Proteins in the detergent-soluble fraction of mouse gastrocnemius muscle (rows 1–391 of 4311)

Gastrocnemius muscles were taken from sedentary mice fed either a control diet or a diet rich in ergothioneine, and both diet groups are pooled here. Ergothioneine is a sulfur-containing histidine derivative from food that cells take up through the transporter OCTN1 and that acts as an antioxidant. The muscle was lysed in NP-40 detergent and spun so the contractile apparatus pelleted, leaving the soluble proteins for analysis.

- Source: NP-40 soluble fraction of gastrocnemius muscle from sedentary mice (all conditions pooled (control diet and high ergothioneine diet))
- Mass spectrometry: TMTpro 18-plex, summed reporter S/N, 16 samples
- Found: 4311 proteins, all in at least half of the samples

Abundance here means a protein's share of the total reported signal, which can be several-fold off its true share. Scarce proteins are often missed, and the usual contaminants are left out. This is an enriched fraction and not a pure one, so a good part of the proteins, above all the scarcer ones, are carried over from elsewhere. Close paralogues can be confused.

- Ckm  2.5%, usual location: cytoplasm
- Pygm  1.3%
- Gapdh  1.2%, usual location: cytoplasm and cytosol
- Eno3  1.1%, usual location: cytoplasm
- Atp2a1  1.1%, usual location: endoplasmic reticulum and sarcoplasmic reticulum membrane
- Ryr1  1%, usual location: sarcoplasmic reticulum membrane
- Pkm  0.97%, usual location: cytoplasm and nucleus
- Aldoa  0.87%
- Pfkm  0.56%, usual location: cytoplasm and cell projection
- Srl  0.55%, usual location: sarcoplasmic reticulum lumen and sarcoplasmic reticulum membrane
- Atp5f1a  0.51%, usual location: mitochondrion and cell membrane
- Atp2a2  0.51%, usual location: endoplasmic reticulum and sarcoplasmic reticulum membrane
- Atp2a3  0.51%, usual location: endoplasmic reticulum and sarcoplasmic reticulum membrane
- Agl  0.51%
- Pgm1  0.46%, usual location: cytoplasm
- Myom2  0.42%
- Mybpc2  0.41%
- Ahnak  0.41%
- Alb  0.41%, usual location: secreted
- Pgk1  0.4%, usual location: cytoplasm and cytosol
- Anxa6  0.39%, usual location: cytoplasm and melanosome
- Pvalb  0.39%
- Ldha  0.38%, usual location: cytoplasm
- Plec  0.38%, usual location: cytoplasm and cytoskeleton
- Atp5f1b  0.37%, usual location: mitochondrion
- Slc25a4  0.37%, usual location: mitochondrion and membrane
- Mdh2  0.36%, usual location: mitochondrion
- Aco2  0.34%, usual location: mitochondrion
- Ttn  0.33%
- Dync1h1  0.33%, usual location: cytoplasm and cytoskeleton
- Ak1  0.32%, usual location: cytoplasm
- Ugp2  0.31%, usual location: cytoplasm
- Ogdh  0.31%, usual location: mitochondrion and nucleus
- Gpi  0.31%, usual location: cytoplasm and secreted
- Myom1  0.31%, usual location: cytoplasm and myofibril
- Dmd  0.29%, usual location: cell membrane and sarcolemma
- Eef2  0.28%, usual location: cytoplasm and nucleus
- Flnc  0.28%, usual location: cytoplasm and membrane
- Vdac1  0.27%, usual location: mitochondrion and cell membrane
- Gpd1  0.27%, usual location: cytoplasm
- Obscn  0.25%, usual location: cytoplasm and myofibril
- Pgam2  0.24%
- Hspa8  0.24%, usual location: cytoplasm and melanosome
- Casq1  0.23%, usual location: endoplasmic reticulum and sarcoplasmic reticulum
- Got2  0.23%, usual location: mitochondrion and cell membrane
- Ca3  0.22%, usual location: cytoplasm
- Aldoc  0.22%
- Cacna2d1  0.21%, usual location: membrane and cell membrane
- Ckmt2  0.21%, usual location: mitochondrion
- Hadha  0.21%, usual location: mitochondrion
- Mdh1  0.21%, usual location: cytoplasm and cytosol
- Ampd1  0.21%
- Acadvl  0.2%, usual location: mitochondrion
- Hbb-bs  0.2%
- Eef1a2  0.2%, usual location: endoplasmic reticulum
- Vcp  0.2%, usual location: cytoplasm and cytosol
- Naca  0.2%, usual location: cytoplasm and nucleus
- Idh2  0.2%, usual location: mitochondrion
- Tuba1a  0.19%, usual location: cytoplasm and cytoskeleton
- Sucla2  0.19%, usual location: mitochondrion
- Vcl  0.18%, usual location: cell membrane and cell junction
- Phkb  0.18%, usual location: cell membrane
- Gpd2  0.18%, usual location: mitochondrion
- Idh3a  0.18%, usual location: mitochondrion
- Adss1  0.18%, usual location: cytoplasm and membrane
- Eprs1  0.18%, usual location: cytoplasm and cytosol
- Pdhb  0.18%, usual location: mitochondrion
- Cmya5  0.18%
- Acsl1  0.17%, usual location: mitochondrion and peroxisome
- Fh  0.17%, usual location: mitochondrion and cytoplasm
- Neb  0.17%
- Cs  0.17%, usual location: mitochondrion
- Phka1  0.17%, usual location: cell membrane
- Hspa9  0.17%, usual location: mitochondrion and nucleus
- Dysf  0.16%, usual location: cell membrane and sarcolemma
- Lrpprc  0.16%, usual location: mitochondrion and nucleus
- Npepps  0.16%, usual location: cytoplasm and cytosol
- Cycs  0.16%, usual location: mitochondrion
- Uba1  0.16%, usual location: cytoplasm and mitochondrion
- Clip1  0.16%, usual location: cytoplasm and cytoskeleton
- Pygl  0.16%, usual location: cytoplasm and cytosol
- Hk2  0.16%, usual location: mitochondrion and cytoplasm
- Cltc  0.16%, usual location: cytoplasmic vesicle membrane and membrane
- Akr1b1  0.16%, usual location: cytoplasm
- Gys1  0.16%
- Tpi1  0.16%, usual location: cytoplasm
- Hadhb  0.16%, usual location: mitochondrion and endoplasmic reticulum
- Acta2  0.15%, usual location: cytoplasm and cytoskeleton
- Serpinb6  0.15%, usual location: cytoplasm
- Hspd1  0.15%, usual location: mitochondrion
- Pdha1  0.15%, usual location: mitochondrion
- Gstm1  0.15%, usual location: cytoplasm
- Slc25a3  0.14%, usual location: mitochondrion
- Ndufs1  0.14%, usual location: mitochondrion
- Pygb  0.14%
- Slc25a12  0.14%, usual location: mitochondrion
- Fbn1  0.14%, usual location: secreted and extracellular space
- Mb  0.14%, usual location: cytoplasm and sarcoplasm
- Eno2  0.14%, usual location: cytoplasm and cell membrane
- Ppp1r3a  0.14%, usual location: membrane
- Hspa5  0.14%, usual location: endoplasmic reticulum and melanosome
- Tf  0.14%, usual location: secreted
- Ywhae  0.14%, usual location: nucleus and cytoplasm
- Hba-a1  0.13%
- Fabp3  0.13%, usual location: cytoplasm
- Dlat  0.13%, usual location: mitochondrion
- Pzp  0.13%, usual location: secreted
- Uqcrc2  0.13%, usual location: mitochondrion
- Dld  0.13%, usual location: mitochondrion and nucleus
- Cacna1s  0.13%, usual location: cell membrane and sarcolemma
- Immt  0.13%, usual location: mitochondrion
- Map4  0.13%
- Gm20390  0.13%
- Calr  0.13%, usual location: endoplasmic reticulum and cytoplasm
- Cpt1b  0.13%, usual location: mitochondrion
- Sptan1  0.13%, usual location: cytoplasm and cytoskeleton
- Vdac2  0.13%, usual location: mitochondrion and membrane
- Ubr4  0.13%, usual location: cytoplasm and cytoskeleton
- Acadl  0.13%
- Hsp90ab1  0.13%, usual location: cytoplasm and melanosome
- Idh3b  0.13%
- Speg  0.12%, usual location: nucleus
- Adsl  0.12%
- Iars1  0.12%, usual location: cytoplasm and cytosol
- Eef1g  0.12%
- Acaa2  0.12%, usual location: mitochondrion
- Tubb4b  0.12%, usual location: cytoplasm and cytoskeleton
- P4hb  0.12%, usual location: endoplasmic reticulum and melanosome
- Cand2  0.12%, usual location: nucleus
- Acacb  0.12%, usual location: mitochondrion
- Myh1  0.12%, usual location: cytoplasm and myofibril
- Hsp90aa1  0.12%, usual location: nucleus and cytoplasm
- Oxct1  0.12%, usual location: mitochondrion
- Tubb3  0.12%, usual location: cytoplasm and cytoskeleton
- Prdx1  0.12%, usual location: cytoplasm
- Park7  0.12%, usual location: cell membrane and cytoplasm
- Acadm  0.12%, usual location: mitochondrion
- Usp9x  0.11%, usual location: cytoplasm and cytosol
- Ola1  0.11%, usual location: cytoplasm and nucleus
- Plin4  0.11%
- Hspa4  0.11%
- Atp5po  0.11%, usual location: mitochondrion
- Unc45b  0.11%, usual location: cytoplasm and myofibril
- Vwa8  0.11%, usual location: mitochondrion
- Dars1  0.11%, usual location: cytoplasm
- Bin1  0.11%, usual location: nucleus and cytoplasm
- Rars1  0.11%, usual location: cytoplasm and cytosol
- Atp1a2  0.11%, usual location: membrane and cell membrane
- Aldh6a1  0.1%, usual location: mitochondrion
- Ecpas  0.1%, usual location: endoplasmic reticulum and endosome
- Atp5f1c  0.1%, usual location: mitochondrion
- Ddb1  0.1%, usual location: cytoplasm and nucleus
- Capn1  0.1%, usual location: cytoplasm and cell membrane
- Tln1  0.1%, usual location: cell projection and ruffle membrane
- Tnni2  0.1%
- Me1  0.1%, usual location: cytoplasm
- Cavin1  0.1%, usual location: membrane and caveola
- Mug1  0.1%, usual location: secreted
- Ndrg2  0.1%, usual location: cytoplasm and perinuclear region
- Ldhb  0.1%, usual location: cytoplasm and mitochondrion
- Tufm  0.099%, usual location: mitochondrion
- Eif4a2  0.099%
- Eif4g1  0.098%, usual location: cytoplasm and nucleus
- Eno1  0.098%, usual location: cytoplasm and cell membrane
- Ndufs2  0.097%, usual location: mitochondrion
- Ahcy  0.097%, usual location: cytoplasm and melanosome
- Sdha  0.096%, usual location: mitochondrion
- Uggt1  0.095%, usual location: endoplasmic reticulum
- Sdhb  0.095%, usual location: mitochondrion
- Atp5pd  0.095%, usual location: mitochondrion
- Psmc1  0.094%, usual location: cytoplasm and nucleus
- Uqcrc1  0.093%, usual location: mitochondrion
- Cul5  0.093%, usual location: nucleus
- Cse1l  0.091%, usual location: cytoplasm and nucleus
- Dnm1l  0.091%, usual location: cytoplasm and cytosol
- Atp1a1  0.091%, usual location: cell membrane and basolateral cell membrane
- Lonp1  0.091%, usual location: mitochondrion
- Pc  0.09%, usual location: mitochondrion
- Etfa  0.089%, usual location: mitochondrion
- Sptbn1  0.089%, usual location: cytoplasm and cytoskeleton
- Pgk2  0.089%, usual location: cytoplasm
- Fhl1  0.089%
- Stip1  0.087%, usual location: cytoplasm and nucleus
- Ehbp1l1  0.087%
- Phkg1  0.086%
- Mybpc1  0.086%
- Hbb-b2  0.086%
- Etfb  0.085%, usual location: mitochondrion
- Usp47  0.085%, usual location: cytoplasm
- Ndufa9  0.085%, usual location: mitochondrion
- C3  0.085%, usual location: secreted and cell surface
- Anxa2  0.084%, usual location: secreted and extracellular space
- Gars1  0.083%, usual location: cytoplasm and mitochondrion
- Gstp2  0.082%
- Dlst  0.082%, usual location: mitochondrion and nucleus
- Cox4i1  0.082%, usual location: mitochondrion
- Nampt  0.082%, usual location: nucleus and cytoplasm
- Canx  0.081%, usual location: endoplasmic reticulum and mitochondrion
- Mthfd1  0.081%, usual location: cytoplasm
- Vars1  0.081%
- Sptb  0.08%
- Psmd2  0.08%
- Huwe1  0.08%, usual location: cytoplasm and nucleus
- Psmd1  0.08%
- Myl11  0.079%
- Anxa5  0.079%
- Got1  0.079%, usual location: cytoplasm
- Tnnt3  0.079%
- Psmd11  0.079%
- Tpp2  0.079%, usual location: cytoplasm and nucleus
- Hsp90b1  0.078%, usual location: endoplasmic reticulum and sarcoplasmic reticulum lumen
- Gatd3  0.078%, usual location: mitochondrion
- Vdac3  0.078%, usual location: mitochondrion and membrane
- Aco1  0.078%, usual location: cytoplasm and cytosol
- Cfl2  0.078%, usual location: nucleus and cytoplasm
- Usp24  0.078%
- Mylk2  0.078%, usual location: cytoplasm
- Map2k3  0.077%
- Atp5pb  0.077%, usual location: mitochondrion
- Trap1  0.077%, usual location: mitochondrion
- Idh3g  0.077%, usual location: mitochondrion
- Serpina1b  0.076%, usual location: secreted
- Rnf123  0.076%, usual location: cytoplasm
- Pdia3  0.076%, usual location: endoplasmic reticulum and melanosome
- Ehd2  0.075%, usual location: cell membrane and membrane
- Dst  0.075%, usual location: cytoplasm and cytoskeleton
- Nt5c3a  0.075%, usual location: cytoplasm
- Diaph1  0.075%
- Psmc2  0.075%, usual location: cytoplasm
- Fasn  0.075%, usual location: cytoplasm and melanosome
- Gdi2  0.075%, usual location: cytoplasm and membrane
- Slc25a11  0.074%, usual location: mitochondrion
- Cct8  0.073%, usual location: cytoplasm and cytoskeleton
- Lap3  0.073%, usual location: cytoplasm
- Phb2  0.073%, usual location: mitochondrion and cytoplasm
- Csde1  0.072%, usual location: cytoplasm and stress granule
- Pcca  0.072%, usual location: mitochondrion
- Lama2  0.072%, usual location: secreted and extracellular space
- Opa1  0.072%, usual location: mitochondrion
- Yars  0.072%
- Trim72  0.072%, usual location: cell membrane and sarcolemma
- Stac3  0.071%, usual location: cytoplasm and cell membrane
- Prdx3  0.071%, usual location: mitochondrion and cytoplasm
- Slc25a31  0.071%, usual location: mitochondrion and membrane
- Uso1  0.071%, usual location: cytoplasm and cytosol
- Suclg2  0.071%, usual location: mitochondrion
- Gart  0.071%
- Psmc3  0.071%, usual location: cytoplasm and nucleus
- Acat1  0.07%, usual location: mitochondrion
- Gcn1  0.07%, usual location: cytoplasm
- Samm50  0.07%, usual location: mitochondrion and cytoplasm
- Ywhag  0.07%, usual location: cytoplasm and cytosol
- Cct3  0.069%, usual location: cytoplasm
- Decr1  0.069%, usual location: mitochondrion
- Ldb3  0.069%, usual location: cytoplasm and perinuclear region
- Etfdh  0.069%, usual location: mitochondrion
- Sars1  0.069%, usual location: cytoplasm and nucleus
- Aldh4a1  0.069%, usual location: mitochondrion
- Myh11  0.069%, usual location: melanosome and cytoplasm
- Acad9  0.069%, usual location: mitochondrion
- Padi2  0.068%, usual location: cytoplasm
- Tacc2  0.068%
- Usp5  0.068%, usual location: cytoplasm and stress granule
- Prelp  0.067%, usual location: secreted and extracellular space
- Cul3  0.067%, usual location: nucleus and Golgi
- Aars1  0.067%, usual location: cytoplasm and nucleus
- Pdhx  0.067%, usual location: mitochondrion
- Letm1  0.067%, usual location: mitochondrion
- Crat  0.067%, usual location: endoplasmic reticulum and peroxisome
- Iars2  0.066%, usual location: mitochondrion
- Thop1  0.066%, usual location: cytoplasm
- Atp5mg  0.066%, usual location: mitochondrion
- Tagln  0.066%, usual location: cytoplasm
- Ces1d  0.066%, usual location: endoplasmic reticulum and cytoplasm
- Hpx  0.066%, usual location: secreted
- Gyg1  0.065%, usual location: cytoplasm and nucleus
- Ube3a  0.065%, usual location: cytoplasm and nucleus
- Usp14  0.065%, usual location: cytoplasm and cell membrane
- Prdx6  0.065%
- Stim1  0.065%, usual location: cell membrane and endoplasmic reticulum
- Ndufa4  0.064%, usual location: mitochondrion
- Atl2  0.064%, usual location: endoplasmic reticulum
- Kif5b  0.064%, usual location: cytoplasm and cytoskeleton
- Dpysl2  0.064%, usual location: cytoplasm and cytosol
- Prdx2  0.064%, usual location: cytoplasm
- Anxa11  0.064%, usual location: cytoplasm and melanosome
- Suclg1  0.064%, usual location: mitochondrion
- Hk1  0.063%, usual location: mitochondrion and cytoplasm
- Tars3  0.063%, usual location: cytoplasm and nucleus
- Ndufa10  0.063%, usual location: mitochondrion
- Cbr1  0.063%, usual location: cytoplasm
- Cars1  0.063%, usual location: cytoplasm
- Vim  0.062%, usual location: cytoplasm and cytoskeleton
- Eif5a  0.062%, usual location: cytoplasm and nucleus
- Eif3a  0.062%, usual location: cytoplasm and cytoskeleton
- Glud1  0.062%, usual location: mitochondrion and endoplasmic reticulum
- Xpo1  0.062%, usual location: cytoplasm and nucleus
- Cul4a  0.062%
- Lta4h  0.062%, usual location: cytoplasm
- Prkacb  0.062%, usual location: cytoplasm and cell membrane
- Echs1  0.061%, usual location: mitochondrion
- Gsto1  0.061%, usual location: cytoplasm and cytosol
- Prdx5  0.061%, usual location: mitochondrion and cytoplasm
- Rdx  0.061%, usual location: cell membrane and cytoplasm
- Psmc5  0.061%, usual location: cytoplasm and nucleus
- Lars1  0.061%, usual location: cytoplasm
- Cct4  0.06%, usual location: cytoplasm and melanosome
- Pitpna  0.06%, usual location: cytoplasm and nucleus
- Atic  0.06%, usual location: cytoplasm and cytosol
- Tcp1  0.06%, usual location: cytoplasm and cytosol
- Syncrip  0.06%, usual location: nucleus and nucleoplasm
- Pdk2  0.06%, usual location: mitochondrion
- Capn2  0.06%, usual location: cytoplasm and cell membrane
- Rtn4  0.06%, usual location: endoplasmic reticulum and cell membrane
- Ppp2r1a  0.059%, usual location: cytoplasm and nucleus
- Nipsnap2  0.059%
- Cmbl  0.059%, usual location: cytoplasm and cytosol
- Ndufv1  0.059%, usual location: mitochondrion
- Cacnb1  0.059%
- Mtco2  0.059%, usual location: mitochondrion
- Nsf  0.059%, usual location: cytoplasm
- Xirp1  0.059%
- Serpinc1  0.059%, usual location: secreted and extracellular space
- Lmcd1  0.059%, usual location: cytoplasm and nucleus
- Pdcd6ip  0.058%, usual location: cytoplasm and cytosol
- Taldo1  0.058%, usual location: nucleus and cytoplasm
- Pls3  0.058%, usual location: cytoplasm
- Txnrd1  0.058%, usual location: cytoplasm
- Adh5  0.058%, usual location: cytoplasm
- Me3  0.057%, usual location: mitochondrion
- Mars1  0.057%, usual location: cytoplasm and cytosol
- Fhod1  0.057%, usual location: cytoplasm and cytosol
- Acads  0.057%, usual location: mitochondrion
- Ndufs3  0.057%, usual location: mitochondrion
- Sod2  0.057%, usual location: mitochondrion
- Uqcrfs1  0.057%, usual location: mitochondrion
- Cryab  0.057%, usual location: cytoplasm and cytosol
- Psmd13  0.057%
- Psmd12  0.057%
- Hadh  0.057%, usual location: mitochondrion and nucleus
- Ephx2  0.057%, usual location: cytoplasm and peroxisome
- Fabp4  0.057%, usual location: cytoplasm and nucleus
- Rps6ka3  0.056%, usual location: nucleus and cytoplasm
- Aifm1  0.056%, usual location: mitochondrion and cytoplasm
- Cyb5r3  0.056%, usual location: endoplasmic reticulum and mitochondrion
- Oplah  0.056%, usual location: cytoplasm and cytosol
- Pebp1  0.056%, usual location: cytoplasm
- Cab39  0.056%, usual location: cytoplasm
- Myh9  0.056%, usual location: cytoplasm and cytoskeleton
- Abcf2  0.055%
- Aldh2  0.055%, usual location: mitochondrion
- Ppa1  0.055%, usual location: cytoplasm
- Gsn  0.055%, usual location: cytoplasm and cytoskeleton
- Rps2  0.055%, usual location: cytoplasm and nucleus
- Pank4  0.055%, usual location: cytoplasm
- Hars1  0.055%, usual location: cytoplasm
- Strap  0.055%, usual location: cytoplasm and nucleus
- Hibch  0.055%, usual location: mitochondrion
- Tln2  0.054%
- Gbe1  0.054%
- Usp4  0.054%, usual location: cytoplasm and nucleus
- Glrx3  0.054%, usual location: cytoplasm and cytosol
- Flna  0.054%, usual location: cytoplasm and cell cortex
- Gstm5  0.054%, usual location: cytoplasm
- Dbt  0.053%, usual location: mitochondrion
- Uqcrb  0.053%, usual location: mitochondrion
- Coq8a  0.053%, usual location: mitochondrion
- Phb1  0.053%, usual location: mitochondrion and nucleus
- Scn4a  0.053%, usual location: cell membrane
- Rtn2  0.053%, usual location: endoplasmic reticulum and sarcoplasmic reticulum membrane
- Atp6v1a  0.053%, usual location: cytoplasm and cytosol
- Pdpr  0.053%, usual location: mitochondrion
- Cand1  0.053%, usual location: cytoplasm and nucleus
- Myh4  0.053%, usual location: cytoplasm and myofibril
- Hhatl  0.053%, usual location: endoplasmic reticulum
- Ivd  0.052%, usual location: mitochondrion
- Ndufb7  0.052%, usual location: mitochondrion
- Cct5  0.052%, usual location: cytoplasm and cytoskeleton
- Usp15  0.052%, usual location: cytoplasm and nucleus
- Bdh1  0.052%, usual location: mitochondrion
- Jph1  0.052%, usual location: cell membrane and endoplasmic reticulum
- Cct2  0.052%, usual location: cytoplasm
- Elob  0.051%, usual location: nucleus
- Vps13c  0.051%, usual location: mitochondrion and lipid droplet
- Gfm1  0.051%, usual location: mitochondrion
- Eci1  0.051%, usual location: mitochondrion
- Ipo5  0.051%, usual location: cytoplasm and nucleus
- Pfkfb1  0.051%
- Fyco1  0.051%, usual location: cytoplasmic vesicle and autophagosome
- Gdi1  0.051%, usual location: cytoplasm and Golgi
- Cpt2  0.051%, usual location: mitochondrion

Creatine kinase, glycogen phosphorylase and glycolytic enzymes lead the list, together with calcium-handling proteins of the sarcoplasmic reticulum (SERCA1, the ryanodine receptor, calsequestrin, sarcalumenin) and parvalbumin, a profile typical of fast-twitch muscle. Actin and myosin heavy chains are not among the leading rows, as expected after the contractile fraction was pelleted. Albumin reflects blood in the tissue, and very large proteins such as the ryanodine receptor and titin may rank higher than their molar amounts because they yield many peptides.